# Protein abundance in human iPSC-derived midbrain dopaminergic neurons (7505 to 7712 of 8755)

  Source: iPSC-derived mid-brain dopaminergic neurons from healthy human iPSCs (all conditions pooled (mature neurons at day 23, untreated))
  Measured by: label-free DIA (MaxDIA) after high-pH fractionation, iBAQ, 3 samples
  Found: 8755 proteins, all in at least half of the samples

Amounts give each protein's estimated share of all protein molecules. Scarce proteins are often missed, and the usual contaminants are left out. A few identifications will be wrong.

| Rank | Gene | Description | Share (ppm) | Detected in |
| --- | --- | --- | --- | --- |
| 7505 | LARGE1 | Xylosyl- and glucuronyltransferase LARGE1 | 5.1 | 3/3 |
| 7506 | NRDE2 | Nuclear exosome regulator NRDE2 | 5.1 | 3/3 |
| 7507 | DENND4A | C-myc promoter-binding protein | 5.1 | 3/3 |
| 7508 | PWWP2B | PWWP domain-containing protein 2B | 5.1 | 3/3 |
| 7509 | MECOM | Histone-lysine N-methyltransferase MECOM | 5.1 | 3/3 |
| 7510 | NOM1 | Nucleolar MIF4G domain-containing protein 1 | 5.1 | 3/3 |
| 7511 | RNF14 | E3 ubiquitin-protein ligase RNF14 | 5.1 | 3/3 |
| 7512 | SPOCK2 | Testican-2 | 5.1 | 3/3 |
| 7513 | DENND1B | DENN domain-containing protein 1B | 5.1 | 3/3 |
| 7514 | B4GALT4 | Beta-1,4-galactosyltransferase 4 | 5.1 | 3/3 |
| 7515 | LNX2 | Ligand of Numb protein X 2 | 5 | 2/3 |
| 7516 | PCDHGC4 | Protocadherin gamma-C4 | 5 | 3/3 |
| 7517 | CHFR | E3 ubiquitin-protein ligase CHFR | 5 | 3/3 |
| 7518 | MFSD5 | Molybdate-anion transporter | 5 | 2/3 |
| 7519 | MPP7 | MAGUK p55 subfamily member 7 | 5 | 3/3 |
| 7520 | TRIM37 | E3 ubiquitin-protein ligase TRIM37 | 5 | 3/3 |
| 7521 | PIK3AP1 | Phosphoinositide 3-kinase adapter protein 1 | 5 | 3/3 |
| 7522 | NPAS3 | Neuronal PAS domain-containing protein 3 | 5 | 3/3 |
| 7523 | RBM19 | Probable RNA-binding protein 19 | 5 | 3/3 |
| 7524 | KRT7 | Keratin, type II cytoskeletal 7 | 5 | 3/3 |
| 7525 | DYNC2I1 | Cytoplasmic dynein 2 intermediate chain 1 | 5 | 3/3 |
| 7526 | SLC26A2 | Sulfate transporter | 5 | 3/3 |
| 7527 | USP32 | Ubiquitin carboxyl-terminal hydrolase 32 | 5 | 3/3 |
| 7528 | TRAF6 | TNF receptor-associated factor 6 | 5 | 3/3 |
| 7529 | BRD9 | Bromodomain-containing protein 9 | 5 | 3/3 |
| 7530 | GRID2 | Glutamate receptor ionotropic, delta-2 | 5 | 3/3 |
| 7531 | POLR1F | DNA-directed RNA polymerase I subunit RPA43 | 5 | 3/3 |
| 7532 | DIPK1A | Divergent protein kinase domain 1A | 5 | 3/3 |
| 7533 | SLC30A3 | Probable proton-coupled zinc antiporter SLC30A3 | 5 | 3/3 |
| 7534 | POF1B | Protein POF1B | 5 | 3/3 |
| 7535 | CCNL1 | Cyclin-L1 | 5 | 3/3 |
| 7536 | PITPNM3 | Membrane-associated phosphatidylinositol transfer protein 3 | 5 | 3/3 |
| 7537 | C1QL1 | C1q-related factor | 5 | 3/3 |
| 7538 | ITGB1BP1 | Integrin beta-1-binding protein 1 | 5 | 3/3 |
| 7539 | GNPTAB | N-acetylglucosamine-1-phosphotransferase subunits alpha/beta | 4.9 | 3/3 |
| 7540 | SPINT2 | Kunitz-type protease inhibitor 2 | 4.9 | 3/3 |
| 7541 | PHF20 | PHD finger protein 20 | 4.9 | 3/3 |
| 7542 | PARP9 | Protein mono-ADP-ribosyltransferase PARP9 | 4.9 | 3/3 |
| 7543 | HMGXB4 | HMG domain-containing protein 4 | 4.9 | 3/3 |
| 7544 | STARD3 | StAR-related lipid transfer protein 3 | 4.9 | 3/3 |
| 7545 | GARNL3 | GTPase-activating Rap/Ran-GAP domain-like protein 3 | 4.9 | 3/3 |
| 7546 | USP33 | Ubiquitin carboxyl-terminal hydrolase 33 | 4.9 | 3/3 |
| 7547 | SYBU | Syntabulin | 4.9 | 3/3 |
| 7548 | CDH8 | Cadherin-8 | 4.9 | 3/3 |
| 7549 | PGAP6 | Post-GPI attachment to proteins factor 6 | 4.9 | 3/3 |
| 7550 | EEF1AKMT2 | EEF1A lysine methyltransferase 2 | 4.9 | 3/3 |
| 7551 | ZFYVE9 | Zinc finger FYVE domain-containing protein 9 | 4.9 | 3/3 |
| 7552 | OTUD7B | OTU domain-containing protein 7B | 4.9 | 3/3 |
| 7553 | MNAT1 | CDK-activating kinase assembly factor MAT1 | 4.9 | 3/3 |
| 7554 | FAM151B | Protein FAM151B | 4.9 | 3/3 |
| 7555 | LRRC1 | Leucine-rich repeat-containing protein 1 | 4.9 | 3/3 |
| 7556 | ZNF574 | Zinc finger protein 574 | 4.9 | 3/3 |
| 7557 | HHAT | Protein-cysteine N-palmitoyltransferase HHAT | 4.9 | 3/3 |
| 7558 | TNS4 | Tensin-4 | 4.9 | 3/3 |
| 7559 | DDI1 | Protein DDI1 homolog 1 | 4.9 | 3/3 |
| 7560 | ARAP1 | Arf-GAP with Rho-GAP domain, ANK repeat and PH domain-containing protein 1 | 4.9 | 3/3 |
| 7561 | TRIM29 | Tripartite motif-containing protein 29 | 4.9 | 2/3 |
| 7562 | RPS6KA4 | Ribosomal protein S6 kinase alpha-4 | 4.9 | 3/3 |
| 7563 | ZNF623 | Zinc finger protein 623 | 4.9 | 3/3 |
| 7564 | ZSCAN29 | Zinc finger and SCAN domain-containing protein 29 | 4.9 | 3/3 |
| 7565 | SH3D19 | SH3 domain-containing protein 19 | 4.9 | 3/3 |
| 7566 | LMO7 | LIM domain only protein 7 | 4.9 | 3/3 |
| 7567 | KLHDC2 | Kelch domain-containing protein 2 | 4.9 | 3/3 |
| 7568 | FAM193A | Protein FAM193A | 4.9 | 3/3 |
| 7569 | PECR | Peroxisomal trans-2-enoyl-CoA reductase | 4.9 | 3/3 |
| 7570 | KMT2E | Inactive histone-lysine N-methyltransferase 2E | 4.8 | 3/3 |
| 7571 | OBSL1 | Obscurin-like protein 1 | 4.8 | 3/3 |
| 7572 | ILRUN | Protein ILRUN | 4.8 | 2/3 |
| 7573 | DAXX | Death domain-associated protein 6 | 4.8 | 3/3 |
| 7574 | SNX32 | Sorting nexin-32 | 4.8 | 3/3 |
| 7575 | OTUD7A | OTU domain-containing protein 7A | 4.8 | 3/3 |
| 7576 | KMT5B | Histone-lysine N-methyltransferase KMT5B | 4.8 | 3/3 |
| 7577 | SLC39A3 | Zinc transporter ZIP3 | 4.8 | 2/3 |
| 7578 | FBXO11 | F-box only protein 11 | 4.8 | 3/3 |
| 7579 | HELQ | Helicase POLQ-like | 4.8 | 3/3 |
| 7580 | CTSO | Cathepsin O | 4.8 | 3/3 |
| 7581 | DPH1 | 2-(3-amino-3-carboxypropyl)histidine synthase subunit 1 | 4.8 | 3/3 |
| 7582 | ITSN2 | Intersectin-2 | 4.8 | 3/3 |
| 7583 | PTAR1 | Protein prenyltransferase alpha subunit repeat-containing protein 1 | 4.8 | 3/3 |
| 7584 | DDX19B | ATP-dependent RNA helicase DDX19B | 4.8 | 3/3 |
| 7585 | TRMU | Mitochondrial tRNA-specific 2-thiouridylase 1 | 4.8 | 3/3 |
| 7586 | DLGAP3 | Disks large-associated protein 3 | 4.8 | 3/3 |
| 7587 | SLX4 | Structure-specific endonuclease subunit SLX4 | 4.8 | 3/3 |
| 7588 | EPHA3 | Ephrin type-A receptor 3 | 4.8 | 3/3 |
| 7589 | MLXIP | MLX-interacting protein | 4.8 | 3/3 |
| 7590 | YEATS2 | YEATS domain-containing protein 2 | 4.8 | 3/3 |
| 7591 | VASN | Vasorin | 4.7 | 3/3 |
| 7592 | TMEFF2 | Tomoregulin-2 | 4.7 | 3/3 |
| 7593 | SLC9B2 | Sodium/hydrogen exchanger 9B2 | 4.7 | 3/3 |
| 7594 | MPHOSPH8 | M-phase phosphoprotein 8 | 4.7 | 3/3 |
| 7595 | ADPRHL1 | Inactive ADP-ribosyltransferase ARH2 | 4.7 | 3/3 |
| 7596 | TKTL1 | Transketolase-like protein 1 | 4.7 | 3/3 |
| 7597 | CSPG5 | Chondroitin sulfate proteoglycan 5 | 4.7 | 3/3 |
| 7598 | SLC16A1 | Monocarboxylate transporter 1 | 4.7 | 3/3 |
| 7599 | LGR6 | Leucine-rich repeat-containing G-protein coupled receptor 6 | 4.7 | 3/3 |
| 7600 | PROM1 | Prominin-1 | 4.7 | 3/3 |
| 7601 | TLNRD1 | Talin rod domain-containing protein 1 | 4.7 | 3/3 |
| 7602 | TYSND1 | Peroxisomal leader peptide-processing protease | 4.7 | 3/3 |
| 7603 | FNIP1 | Folliculin-interacting protein 1 | 4.7 | 3/3 |
| 7604 | DKK3 | Dickkopf-related protein 3 | 4.7 | 3/3 |
| 7605 | DENND2A | DENN domain-containing protein 2A | 4.7 | 3/3 |
| 7606 | KLHL24 | Kelch-like protein 24 | 4.7 | 3/3 |
| 7607 | HCCS | Holocytochrome c-type synthase | 4.7 | 3/3 |
| 7608 | KDM6B | Lysine-specific demethylase 6B | 4.7 | 3/3 |
| 7609 | TCF12 | Transcription factor 12 | 4.7 | 3/3 |
| 7610 | FBXO9 | F-box only protein 9 | 4.7 | 3/3 |
| 7611 | MRPL4 | Large ribosomal subunit protein uL4m | 4.7 | 3/3 |
| 7612 | CLTCL1 | Clathrin heavy chain 2 | 4.7 | 3/3 |
| 7613 | COL1A2 | Collagen alpha-2(I) chain | 4.7 | 3/3 |
| 7614 | PTPRM | Receptor-type tyrosine-protein phosphatase mu | 4.7 | 3/3 |
| 7615 | CLEC18C/CLEC18A/CLEC18B | C-type lectin domain family 18 member C | 4.6 | 3/3 |
| 7616 | DNAH8 | Dynein axonemal heavy chain 8 | 4.6 | 3/3 |
| 7617 | CIC | Protein capicua homolog | 4.6 | 3/3 |
| 7618 | TNK2 | Activated CDC42 kinase 1 | 4.6 | 3/3 |
| 7619 | LRP4 | Low-density lipoprotein receptor-related protein 4 | 4.6 | 2/3 |
| 7620 | DOCK9 | Dedicator of cytokinesis protein 9 | 4.6 | 3/3 |
| 7621 | DENND6B | Protein DENND6B | 4.6 | 3/3 |
| 7622 | LRIG1 | Leucine-rich repeats and immunoglobulin-like domains protein 1 | 4.6 | 3/3 |
| 7623 | ODF2 | Outer dense fiber protein 2 | 4.6 | 3/3 |
| 7624 | B3GALNT2 | UDP-GalNAc:beta-1,3-N-acetylgalactosaminyltransferase 2 | 4.6 | 3/3 |
| 7625 | CEP78 | Centrosomal protein of 78 kDa | 4.6 | 3/3 |
| 7626 | EYA3 | Protein phosphatase EYA3 | 4.6 | 3/3 |
| 7627 | ATR | Serine/threonine-protein kinase ATR | 4.6 | 3/3 |
| 7628 | TBC1D1 | TBC1 domain family member 1 | 4.6 | 3/3 |
| 7629 | HECW1 | E3 ubiquitin-protein ligase HECW1 | 4.6 | 3/3 |
| 7630 | DSCAM | Cell adhesion molecule DSCAM | 4.6 | 3/3 |
| 7631 | INO80 | Chromatin-remodeling ATPase INO80 | 4.6 | 3/3 |
| 7632 | ARHGAP26 | Rho GTPase-activating protein 26 | 4.6 | 3/3 |
| 7633 | PRR14 | Proline-rich protein 14 | 4.6 | 3/3 |
| 7634 | ZNF830 | Zinc finger protein 830 | 4.6 | 3/3 |
| 7635 | APPBP2 | Amyloid protein-binding protein 2 | 4.6 | 3/3 |
| 7636 | ZSCAN2 | Zinc finger and SCAN domain-containing protein 2 | 4.6 | 3/3 |
| 7637 | ZMAT4 | Zinc finger matrin-type protein 4 | 4.6 | 3/3 |
| 7638 | ZNF384 | Zinc finger protein 384 | 4.5 | 3/3 |
| 7639 | TM2D3 | TM2 domain-containing protein 3 | 4.5 | 3/3 |
| 7640 | RBFOX1 | RNA binding protein fox-1 homolog 1 | 4.5 | 3/3 |
| 7641 | GPALPP1 | GPALPP motifs-containing protein 1 | 4.5 | 3/3 |
| 7642 | CD44 | CD44 antigen | 4.5 | 3/3 |
| 7643 | WRAP53 | Telomerase Cajal body protein 1 | 4.5 | 3/3 |
| 7644 | PLEKHB2 | Pleckstrin homology domain-containing family B member 2 | 4.5 | 2/3 |
| 7645 | HAL | Histidine ammonia-lyase | 4.5 | 3/3 |
| 7646 | C3orf38 | Uncharacterized protein C3orf38 | 4.5 | 3/3 |
| 7647 | PFKFB3 | 6-phosphofructo-2-kinase/fructose-2,6-bisphosphatase 3 | 4.5 | 3/3 |
| 7648 | CHDH | Choline dehydrogenase, mitochondrial | 4.5 | 3/3 |
| 7649 | ZNF646 | Zinc finger protein 646 | 4.5 | 3/3 |
| 7650 | PKP4 | Plakophilin-4 | 4.5 | 3/3 |
| 7651 | ZNF771 | Zinc finger protein 771 | 4.5 | 3/3 |
| 7652 | PELI1 | E3 ubiquitin-protein ligase pellino homolog 1 | 4.5 | 3/3 |
| 7653 | WWC3 | Protein WWC3 | 4.5 | 3/3 |
| 7654 | NAT9 | Alpha/beta-tubulin-N-acetyltransferase 9 | 4.5 | 3/3 |
| 7655 | C2orf69 | Mitochondrial protein C2orf69 | 4.5 | 3/3 |
| 7656 | KDM2B | Lysine-specific demethylase 2B | 4.5 | 3/3 |
| 7657 | ZBTB40 | Zinc finger and BTB domain-containing protein 40 | 4.5 | 3/3 |
| 7658 | TEX2 | Testis-expressed protein 2 | 4.5 | 3/3 |
| 7659 | ITPRID2 | Protein ITPRID2 | 4.5 | 3/3 |
| 7660 | SPATA13 | Spermatogenesis-associated protein 13 | 4.5 | 3/3 |
| 7661 | MPHOSPH10 | U3 small nucleolar ribonucleoprotein protein MPP10 | 4.5 | 3/3 |
| 7662 | TRPM4 | Transient receptor potential cation channel subfamily M member 4 | 4.5 | 3/3 |
| 7663 | PDE4D | 3',5'-cyclic-AMP phosphodiesterase 4D | 4.5 | 3/3 |
| 7664 | CSTPP1 | Centriolar satellite-associated tubulin polyglutamylase complex regulator 1 | 4.5 | 3/3 |
| 7665 | PTPRN | Receptor-type tyrosine-protein phosphatase-like N | 4.5 | 3/3 |
| 7666 | ANKRD11 | Ankyrin repeat domain-containing protein 11 | 4.5 | 3/3 |
| 7667 | SYT3 | Synaptotagmin-3 | 4.5 | 3/3 |
| 7668 | RET | Proto-oncogene tyrosine-protein kinase receptor Ret | 4.5 | 3/3 |
| 7669 | PEAK1 | Inactive tyrosine-protein kinase PEAK1 | 4.5 | 3/3 |
| 7670 | USP27X | Ubiquitin carboxyl-terminal hydrolase 27 | 4.5 | 3/3 |
| 7671 | MALSU1 | Mitochondrial assembly of ribosomal large subunit protein 1 | 4.4 | 2/3 |
| 7672 | TMEM38B | Trimeric intracellular cation channel type B | 4.4 | 3/3 |
| 7673 | NIBAN3 | Protein Niban 3 | 4.4 | 3/3 |
| 7674 | PHLPP1 | PH domain leucine-rich repeat-containing protein phosphatase 1 | 4.4 | 3/3 |
| 7675 | QSER1 | Glutamine and serine-rich protein 1 | 4.4 | 3/3 |
| 7676 | MNT | Max-binding protein MNT | 4.4 | 3/3 |
| 7677 | TMCC2 | Transmembrane and coiled-coil domains protein 2 | 4.4 | 3/3 |
| 7678 | IGSF1 | Immunoglobulin superfamily member 1 | 4.4 | 3/3 |
| 7679 | APOL2 | Apolipoprotein L2 | 4.4 | 3/3 |
| 7680 | NOL8 | Nucleolar protein 8 | 4.4 | 3/3 |
| 7681 | IKZF4/IKZF2 | Zinc finger protein Eos | 4.4 | 3/3 |
| 7682 | CNTROB | Centrobin | 4.4 | 3/3 |
| 7683 | FHDC1 | FH2 domain-containing protein 1 | 4.4 | 3/3 |
| 7684 | DCUN1D4 | DCN1-like protein 4 | 4.4 | 3/3 |
| 7685 | FAM234A | Protein FAM234A | 4.4 | 3/3 |
| 7686 | BTRC | F-box/WD repeat-containing protein 1A | 4.4 | 3/3 |
| 7687 | TSPAN2 | Tetraspanin-2 | 4.4 | 3/3 |
| 7688 | TMEM168 | Transmembrane protein 168 | 4.4 | 3/3 |
| 7689 | RUNDC1 | RUN domain-containing protein 1 | 4.4 | 3/3 |
| 7690 | SSH1 | Protein phosphatase Slingshot homolog 1 | 4.4 | 3/3 |
| 7691 | CYP46A1 | Cholesterol 24-hydroxylase | 4.4 | 3/3 |
| 7692 | GTF2IRD2/GTF2IRD2B | General transcription factor II-I repeat domain-containing protein 2A | 4.4 | 3/3 |
| 7693 | TSPYL2 | Testis-specific Y-encoded-like protein 2 | 4.4 | 3/3 |
| 7694 | RGS14 | Regulator of G-protein signaling 14 | 4.4 | 3/3 |
| 7695 | DUS3L | tRNA-dihydrouridine(47) synthase [NAD(P)(+)]-like | 4.4 | 3/3 |
| 7696 | PIK3CB | Phosphatidylinositol 4,5-bisphosphate 3-kinase catalytic subunit beta isoform | 4.4 | 3/3 |
| 7697 | VRK3 | Serine/threonine-protein kinase VRK3 | 4.4 | 3/3 |
| 7698 | L3MBTL2 | Lethal(3)malignant brain tumor-like protein 2 | 4.3 | 3/3 |
| 7699 | ZC3H12A | Endoribonuclease ZC3H12A | 4.3 | 3/3 |
| 7700 | NR6A1 | Nuclear receptor subfamily 6 group A member 1 | 4.3 | 3/3 |
| 7701 | PSMG4 | Proteasome assembly chaperone 4 | 4.3 | 3/3 |
| 7702 | LRFN5 | Leucine-rich repeat and fibronectin type-III domain-containing protein 5 | 4.3 | 3/3 |
| 7703 | ZBTB39 | Zinc finger and BTB domain-containing protein 39 | 4.3 | 3/3 |
| 7704 | SURF2 | Surfeit locus protein 2 | 4.3 | 3/3 |
| 7705 | NCOA6 | Nuclear receptor coactivator 6 | 4.3 | 3/3 |
| 7706 | ZNF664 | Zinc finger protein 664 | 4.3 | 3/3 |
| 7707 | TMEM130 | Transmembrane protein 130 | 4.3 | 3/3 |
| 7708 | BBX | HMG box transcription factor BBX | 4.3 | 3/3 |
| 7709 | NUSAP1 | Nucleolar and spindle-associated protein 1 | 4.3 | 3/3 |
| 7710 | OGFOD1 | Prolyl 3-hydroxylase OGFOD1 | 4.3 | 3/3 |
| 7711 | RHOG | Rho-related GTP-binding protein RhoG | 4.3 | 3/3 |
| 7712 | ZNF518B | Zinc finger protein 518B | 4.3 | 3/3 |